Title: Nat9, Alpha/beta-tubulin-N-acetyltransferase 9, Mus musculus [Q3UG98]

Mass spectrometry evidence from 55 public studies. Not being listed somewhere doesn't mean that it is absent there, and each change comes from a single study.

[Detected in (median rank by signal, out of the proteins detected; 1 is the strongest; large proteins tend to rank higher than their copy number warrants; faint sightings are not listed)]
- IMG microglial cells: #3100 of 7700 (2 studies, 3100 to 3200)
- mini-oocytes: #2900 of 6000 (1 study)
- CD4+ T cells: #3500 of 7500 (2 studies, 2600 to 4400)
- BV-2 cells: #3800 of 8100 (1 study)
- round spermatids: #3300 of 6100 (2 studies, 3200 to 3400)
- testis: #4400 of 9500 (2 studies, 3800 to 5000)
- kidney: #4700 of 11000 (1 study)
- MH22a cells: #3700 of 6300 (1 study)
- liver: #3800 of 6700 (18 studies, middle half 3200 to 4400)
- podocytes: #4000 of 7400 (1 study)
- B16 cells: #3700 of 5600 (1 study)
- cortex: #4100 of 6700 (1 study)
- microglia: #4000 of 6500 (2 studies, 4000 to 4100)
- MIN6 cells: #4700 of 8300 (1 study)
- bone marrow-derived macrophages: #4100 of 6200 (2 studies, 4000 to 4200)
- hippocampus: #4300 of 6800 (1 study)
- spermatocytes: #4400 of 7000 (1 study)
- peritoneal macrophages: #4300 of 6800 (1 study)
- Hepa 1-6 cells: #4700 of 7800 (1 study)
- stomach: #4800 of 7700 (1 study)
- B cells: #4800 of 7500 (1 study)
- brain: #5600 of 10000 (2 studies, 5000 to 6100)
- cerebral cortex: #4700 of 6800 (1 study)
- spermatogonia: #4900 of 7300 (1 study)
- pancreatic islets: #5400 of 8500 (2 studies, 5000 to 5900)
- embryonic fibroblasts: #5300 of 7900 (2 studies, 4300 to 6200)
- visceral adipose tissue: #5900 of 8700 (1 study)
- subcutaneous adipose tissue: #6000 of 8700 (1 study)

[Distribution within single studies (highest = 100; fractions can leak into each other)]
- BV-2 cells 100, microglia 58, cultured microglia 17

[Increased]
- anti-IgM + anti-CD40 (40 h) vs naive — B cells purified from lymph nodes of adult C57BL/6 mice — 1.6-fold (n=3)
- anti-IgM + anti-CD40 + IL-4 (40 h) vs naive — B cells purified from lymph nodes of adult C57BL/6 mice — 2.6-fold (n=3)
- anti-IgM + IL-4 (40 h) vs naive — B cells purified from lymph nodes of adult C57BL/6 mice — 2.3-fold (n=3)
- CD3/CD28 activation for 48 h vs non-stimulated, empty vector — primary CD4+ T cells from mice transduced with an empty vector — 1.8-fold (n=4)
- CD3/CD28 stimulation for 48 h vs not stimulated, Foxk1 knockout — CD8+ T cells from wild-type mice — 3.2-fold (n=4)
- Usp30 knockout vs wild type, both restimulated with anti-CD3 for 4.5 h plus cycloheximide — in vitro activated cytotoxic T lymphocytes from mouse, maintained in IL-2 — 2.1-fold (n=4)
- Foxn1 overexpression vs GFP control, both in normoxia — cultured mouse keratinocytes co-cultured with dermal fibroblasts — 1.7-fold
- 4F mini-oocytes (day 21) vs in vivo fully grown oocytes — oocyte-like cells (mini-oocytes) induced in culture from mouse embryonic stem cells vs fully grown oocytes collected from ovaries of mice — 5.3-fold (n=3)
- 8F mini-oocytes (day 21) vs in vivo fully grown oocytes — oocyte-like cells (mini-oocytes) induced in culture from mouse embryonic stem cells vs fully grown oocytes collected from ovaries of mice — 7.2-fold (n=3)
- IL-1β and IL-23 (psoriatic) vs IL-7 alone (homeostatic) — in vitro-expanded IL-17-producing γδ T cells from mouse lymph nodes — 1.6-fold (n=12)

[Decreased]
- CYLD-deficient vs wild-type, day 3 of reprogramming — mouse embryonic fibroblasts and early iPSC colonies during reprogramming with Yamanaka factors — 2.4-fold (n=3)
- CYLD-deficient vs wild-type, day 4 of reprogramming — mouse embryonic fibroblasts and early iPSC colonies during reprogramming with Yamanaka factors — 1.5-fold (n=3)
- 72 h vs 0 h — mouse embryonic stem cell-derived gastruloids — 2.7-fold (n=3)
- 96 h vs 0 h — mouse embryonic stem cell-derived gastruloids — 1.9-fold (n=3)
- 120 h vs 0 h — mouse embryonic stem cell-derived gastruloids — 1.9-fold (n=3)
- postnatal day 15 vs day 10 — oocytes isolated from mouse ovaries — 1.8-fold (n=6)

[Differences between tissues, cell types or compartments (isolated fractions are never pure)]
- liver vs brain — Mus musculus — 1.5-fold higher (n=2)